**Azathioprine exposure in a Veillonella parvula xanthine dehydrogenase mutant: spent-medium metabolites (HILIC negative mode)**

Veillonella parvula SKV38 with its xanthine dehydrogenase gene (xdh) disrupted was grown in rich SK medium with or without 20 µM azathioprine, and the spent medium was profiled. Xanthine dehydrogenase oxidizes hypoxanthine to xanthine and xanthine to urate. The human counterpart inactivates thiopurines such as 6-mercaptopurine, the active product of the prodrug azathioprine.

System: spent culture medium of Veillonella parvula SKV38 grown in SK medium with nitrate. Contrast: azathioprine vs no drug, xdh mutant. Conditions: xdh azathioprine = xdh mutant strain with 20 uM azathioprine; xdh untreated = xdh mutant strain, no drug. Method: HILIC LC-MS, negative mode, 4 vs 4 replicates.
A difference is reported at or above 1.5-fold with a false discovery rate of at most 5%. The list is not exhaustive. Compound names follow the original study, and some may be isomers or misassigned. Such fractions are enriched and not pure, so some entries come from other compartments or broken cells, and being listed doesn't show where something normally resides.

Of 83 compounds compared, 1 was higher and none lower in “xdh azathioprine” than in “xdh untreated”.

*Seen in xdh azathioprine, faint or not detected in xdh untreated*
- Guanine  4/4 replicates

Guanine was detected only in the drug-exposed cultures. The four replicates per condition are wells split from a single culture, not independent cultures.